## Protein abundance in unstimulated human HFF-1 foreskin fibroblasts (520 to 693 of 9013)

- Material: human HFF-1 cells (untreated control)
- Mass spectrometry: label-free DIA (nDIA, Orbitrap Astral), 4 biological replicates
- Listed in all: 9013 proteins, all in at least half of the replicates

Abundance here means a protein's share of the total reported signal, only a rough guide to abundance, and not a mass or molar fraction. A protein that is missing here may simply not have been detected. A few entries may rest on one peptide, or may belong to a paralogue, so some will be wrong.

gene	accession	protein_name	abundance (%)
PSMA7	O14818	Proteasome subunit alpha type-7	0.029
VPS35	Q96QK1	Vacuolar protein sorting-associated protein 35	0.029
RPN2	P04844	Dolichyl-diphosphooligosaccharide--protein glycosyltransferase subunit 2	0.029
SUGT1	Q9Y2Z0	Protein SGT1 homolog	0.029
MAPRE1	Q15691	Microtubule-associated protein RP/EB family member 1	0.029
RPL10	P27635	Large ribosomal subunit protein uL16	0.029
PSMC1	P62191	26S proteasome regulatory subunit 4	0.029
PRMT1	Q99873	Protein arginine N-methyltransferase 1	0.029
CAPRIN1	Q14444	Caprin-1	0.029
HNRNPH3	P31942	Heterogeneous nuclear ribonucleoprotein H3	0.029
PPA1	Q15181	Inorganic pyrophosphatase	0.029
CHMP4B	Q9H444	Charged multivesicular body protein 4b	0.029
PABPC4	Q13310	Polyadenylate-binding protein 4	0.029
SARNP	P82979	SAP domain-containing ribonucleoprotein	0.029
CD99	P14209	CD99 antigen	0.029
EIF4G1	Q04637	Eukaryotic translation initiation factor 4 gamma 1	0.029
NDUFB11	Q9NX14	NADH dehydrogenase [ubiquinone] 1 beta subcomplex subunit 11, mitochondrial	0.029
SARS1	P49591	Serine--tRNA ligase, cytoplasmic	0.029
WARS1	P23381	Tryptophan--tRNA ligase, cytoplasmic	0.028
MACROH2A1	O75367	Core histone macro-H2A.1	0.028
CTNNA1	P35221	Catenin alpha-1	0.028
CAPZA2	P47755	F-actin-capping protein subunit alpha-2	0.028
ALDH9A1	P49189	4-trimethylaminobutyraldehyde dehydrogenase	0.028
RPS15	P62841	Small ribosomal subunit protein uS19	0.028
CSE1L	P55060	Exportin-2	0.028
EHD1	Q9H4M9	EH domain-containing protein 1	0.027
CAPN2	P17655	Calpain-2 catalytic subunit	0.027
IMPDH2	P12268	Inosine-5'-monophosphate dehydrogenase 2	0.027
MARCKSL1	P49006	MARCKS-related protein	0.027
PSMC2	P35998	26S proteasome regulatory subunit 7	0.027
DDAH2	O95865	Putative hydrolase DDAH2	0.027
PPP1CB	P62140	Serine/threonine-protein phosphatase PP1-beta catalytic subunit	0.027
MAT2B	Q9NZL9	Methionine adenosyltransferase 2 subunit beta	0.027
USP14	P54578	Ubiquitin carboxyl-terminal hydrolase 14	0.027
FAM3C	Q92520	Protein FAM3C	0.027
PSMC5	P62195	26S proteasome regulatory subunit 8	0.027
DDX17	Q92841	Probable ATP-dependent RNA helicase DDX17	0.027
CNPY2	Q9Y2B0	Protein canopy homolog 2	0.027
TIMM13	Q9Y5L4	Mitochondrial import inner membrane translocase subunit Tim13	0.027
NARS1	O43776	Asparagine--tRNA ligase, cytoplasmic	0.027
ESYT1	Q9BSJ8	Extended synaptotagmin-1	0.027
ARCN1	P48444	Coatomer subunit delta	0.027
SSR1	P43307	Translocon-associated protein subunit alpha	0.027
ERLIN2	O94905	Erlin-2	0.027
CNDP2	Q96KP4	Cytosolic non-specific dipeptidase	0.027
SEC22B	O75396	Vesicle-trafficking protein SEC22b	0.027
RARS1	P54136	Arginine--tRNA ligase, cytoplasmic	0.027
CCT7	Q99832	T-complex protein 1 subunit eta	0.027
RALY	Q9UKM9	RNA-binding protein Raly	0.027
IDH2	P48735	Isocitrate dehydrogenase [NADP], mitochondrial	0.027
IKBIP	Q70UQ0	Inhibitor of nuclear factor kappa-B kinase-interacting protein	0.027
EIF3E	P60228	Eukaryotic translation initiation factor 3 subunit E	0.027
TOP1MT	Q969P6	DNA topoisomerase I, mitochondrial	0.027
GPI	P06744	Glucose-6-phosphate isomerase	0.027
USP5	P45974	Ubiquitin carboxyl-terminal hydrolase 5	0.026
HDLBP	Q00341	Vigilin	0.026
FASN	P49327	Fatty acid synthase	0.026
RPL28	P46779	Large ribosomal subunit protein eL28	0.026
CORO1B	Q9BR76	Coronin-1B	0.026
PSMA2	P25787	Proteasome subunit alpha type-2	0.026
EPHX1	P07099	Epoxide hydrolase 1	0.026
SEC31A	O94979	Protein transport protein Sec31A	0.026
PSMB1	P20618	Proteasome subunit beta type-1	0.026
IPO7	O95373	Importin-7	0.026
COPB1	P53618	Coatomer subunit beta	0.026
RPS5	P46782	Small ribosomal subunit protein uS7	0.026
DARS1	P14868	Aspartate--tRNA ligase, cytoplasmic	0.026
COPZ1	P61923	Coatomer subunit zeta-1	0.026
ANXA7	P20073	Annexin A7	0.026
EHD3	Q9NZN3	EH domain-containing protein 3	0.026
PDCD6IP	Q8WUM4	Programmed cell death 6-interacting protein	0.026
RRAS	P10301	Ras-related protein R-Ras	0.026
IDH1	O75874	Isocitrate dehydrogenase [NADP] cytoplasmic	0.026
ZNF177	Q13360	Zinc finger protein 177	0.026
ARF6	P62330	ADP-ribosylation factor 6	0.025
TMX1	Q9H3N1	Thioredoxin-related transmembrane protein 1	0.025
PPP2R2A	P63151	Serine/threonine-protein phosphatase 2A 55 kDa regulatory subunit B alpha isoform	0.025
RPLP1	P05386	Large ribosomal subunit protein P1	0.025
DECR1	Q16698	2,4-dienoyl-CoA reductase [(3E)-enoyl-CoA-producing], mitochondrial	0.025
SCP2	P22307	Sterol carrier protein 2	0.025
ARHGAP1	Q07960	Rho GTPase-activating protein 1	0.025
LMNB1	P20700	Lamin-B1	0.025
CNN3	Q15417	Calponin-3	0.025
MAP7D2	Q96T17	MAP7 domain-containing protein 2	0.025
IARS1	P41252	Isoleucine--tRNA ligase, cytoplasmic	0.025
IPO5	O00410	Importin-5	0.025
BLVRB	P30043	Flavin reductase (NADPH)	0.025
HARS1	P12081	Histidine--tRNA ligase, cytoplasmic	0.025
HP1BP3	Q5SSJ5	Heterochromatin protein 1-binding protein 3	0.025
CRABP2	P29373	Cellular retinoic acid-binding protein 2	0.025
SEC61G	P60059	Protein transport protein Sec61 subunit gamma	0.025
CDC37	Q16543	Hsp90 co-chaperone Cdc37	0.025
SRSF2	Q01130	Serine/arginine-rich splicing factor 2	0.025
CD9	P21926	CD9 antigen	0.024
CBR1	P16152	Carbonyl reductase [NADPH] 1	0.024
RUVBL2	Q9Y230	RuvB-like 2	0.024
EIF3I	Q13347	Eukaryotic translation initiation factor 3 subunit I	0.024
HLA-A	P04439	HLA class I histocompatibility antigen, A alpha chain	0.024
EFHD2	Q96C19	EF-hand domain-containing protein D2	0.024
PSMB5	P28074	Proteasome subunit beta type-5	0.024
GARS1	P41250	Glycine--tRNA ligase	0.024
SF3B2	Q13435	Splicing factor 3B subunit 2	0.024
EIF3C	Q99613	Eukaryotic translation initiation factor 3 subunit C	0.024
ATP5MG	O75964	ATP synthase F(0) complex subunit g, mitochondrial	0.024
DYNC1I2	Q13409	Cytoplasmic dynein 1 intermediate chain 2	0.024
AKR1A1	P14550	Aldo-keto reductase family 1 member A1	0.024
FAM98A	Q8NCA5	Protein FAM98A	0.024
HEXB	P07686	Beta-hexosaminidase subunit beta	0.024
SNRPD2	P62316	Small nuclear ribonucleoprotein Sm D2	0.024
AP2B1	P63010	AP-2 complex subunit beta	0.024
H1-0	P07305	Histone H1.0	0.024
KRT19	P08727	Keratin, type I cytoskeletal 19	0.024
OTUB1	Q96FW1	Ubiquitin thioesterase OTUB1	0.024
TES	Q9UGI8	Testin	0.024
EIF3B	P55884	Eukaryotic translation initiation factor 3 subunit B	0.024
ATAD3A	Q9NVI7	ATPase family AAA domain-containing protein 3A	0.024
U2AF2	P26368	Splicing factor U2AF 65 kDa subunit	0.024
SRP14	P37108	Signal recognition particle 14 kDa protein	0.023
NES	P48681	Nestin	0.023
KIF5B	P33176	Kinesin-1 heavy chain	0.023
PSMD4	P55036	26S proteasome non-ATPase regulatory subunit 4	0.023
BCAP31	P51572	B-cell receptor-associated protein 31	0.023
DCTN2	Q13561	Dynactin subunit 2	0.023
ETFB	P38117	Electron transfer flavoprotein subunit beta	0.023
RAB5C	P51148	Ras-related protein Rab-5C	0.023
HSD17B4	P51659	Peroxisomal multifunctional enzyme type 2	0.023
P4HA1	P13674	Prolyl 4-hydroxylase subunit alpha-1	0.023
MYADM	Q96S97	Myeloid-associated differentiation marker	0.023
H2AZ1/H2AZ2	P0C0S5	Histone H2A.Z	0.023
SNRPN	P63162	Small nuclear ribonucleoprotein-associated protein N	0.023
HNRNPUL1	Q9BUJ2	Heterogeneous nuclear ribonucleoprotein U-like protein 1	0.023
MAPK1	P28482	Mitogen-activated protein kinase 1	0.023
MT-CO2	P00403	Cytochrome c oxidase subunit 2	0.023
CCT5	P48643	T-complex protein 1 subunit epsilon	0.023
ASPH	Q12797	Aspartyl/asparaginyl beta-hydroxylase	0.023
CYCS	P99999	Cytochrome c	0.023
FKBP1A	P62942	Peptidyl-prolyl cis-trans isomerase FKBP1A	0.023
RAB2A	P61019	Ras-related protein Rab-2A	0.023
OLA1	Q9NTK5	Obg-like ATPase 1	0.023
EHD2	Q9NZN4	EH domain-containing protein 2	0.023
GET3	O43681	ATPase GET3	0.023
EIF3F	O00303	Eukaryotic translation initiation factor 3 subunit F	0.023
CHCHD3	Q9NX63	MICOS complex subunit MIC19	0.023
HADHA	P40939	Trifunctional enzyme subunit alpha, mitochondrial	0.023
HSP90AB2P	Q58FF8	Putative heat shock protein HSP 90-beta 2	0.022
LIMA1	Q9UHB6	LIM domain and actin-binding protein 1	0.022
CTSA	P10619	Lysosomal protective protein	0.022
TBCA	O75347	Tubulin-specific chaperone A	0.022
AKR7A2	O43488	Aflatoxin B1 aldehyde reductase member 2	0.022
CLTA	P09496	Clathrin light chain A	0.022
CAPG	P40121	Macrophage-capping protein	0.022
ATP2A2	P16615	Sarcoplasmic/endoplasmic reticulum calcium ATPase 2	0.022
RBM8A	Q9Y5S9	RNA-binding protein 8A	0.022
MOXD1	Q6UVY6	DBH-like monooxygenase protein 1	0.022
GMPS	P49915	GMP synthase [glutamine-hydrolyzing]	0.022
RAD23A	P54725	UV excision repair protein RAD23 homolog A	0.022
PPP1R12A	O14974	Protein phosphatase 1 regulatory subunit 12A	0.022
TFRC	P02786	Transferrin receptor protein 1	0.022
SEC11A	P67812	Signal peptidase complex catalytic subunit SEC11A	0.022
GPX8	Q8TED1	Probable glutathione peroxidase 8	0.022
RNPEP	Q9H4A4	Aminopeptidase B	0.022
PFDN6	O15212	Prefoldin subunit 6	0.022
SPCS1	Q9Y6A9	Signal peptidase complex subunit 1	0.022
KIF5C	O60282	Kinesin heavy chain isoform 5C	0.022
UBE2M	P61081	NEDD8-conjugating enzyme Ubc12	0.022
VARS1	P26640	Valine--tRNA ligase	0.022
SNU13	P55769	NHP2-like protein 1	0.022
PSAT1	Q9Y617	Phosphoserine aminotransferase	0.022
ATP1A3	P13637	Sodium/potassium-transporting ATPase subunit alpha-3	0.022
NUTF2	P61970	Nuclear transport factor 2	0.022
ALDH7A1	P49419	Alpha-aminoadipic semialdehyde dehydrogenase	0.022
TNKS1BP1	Q9C0C2	182 kDa tankyrase-1-binding protein	0.022
UQCRC1	P31930	Cytochrome b-c1 complex subunit 1, mitochondrial	0.022
HDAC1	Q13547	Histone deacetylase 1	0.022